UTP4 UTP4 small subunit processome component in Gallus gallus

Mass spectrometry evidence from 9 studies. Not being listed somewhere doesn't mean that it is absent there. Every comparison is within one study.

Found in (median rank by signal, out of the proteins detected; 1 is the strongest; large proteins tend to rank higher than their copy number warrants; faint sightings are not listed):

- midbrain | #1300 of 5800 (1 study)
- DT40 cells | #1200 of 5100 (2 studies, 980 to 1500)
- bursa of Fabricius (Gallus gallus with Reticuloendotheliosis virus) | #1400 of 5600 (1 study)
- chondrogenic micromass culture | #1600 of 5900 (1 study)
- liver | #3400 of 5300 (1 study)

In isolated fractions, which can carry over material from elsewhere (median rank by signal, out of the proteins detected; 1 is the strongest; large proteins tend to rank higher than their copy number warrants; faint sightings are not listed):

- cultured cells, chromosome scaffold | #18 of 200 (2 studies, 18 to 19)
- DT40 cells, chromatin | #610 of 4200 (1 study)

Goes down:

- day 15 vs day 1 of chondrogenic culture, in chondrogenic micromass cultures from chicken embryonic limb bud chondroprogenitor cells: 1.8-fold (n=3)
- day 6 vs day 1 of chondrogenic culture, in chondrogenic micromass cultures from chicken embryonic limb bud chondroprogenitor cells: 1.9-fold (n=3)

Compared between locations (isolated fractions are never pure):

- migrasomes (collagen) vs cell body, in Gallus gallus embryo cells: 1.7-fold lower (n=3)
- migrasomes (trypsin) vs cell body, in Gallus gallus embryo cells: 1.5-fold lower (n=2)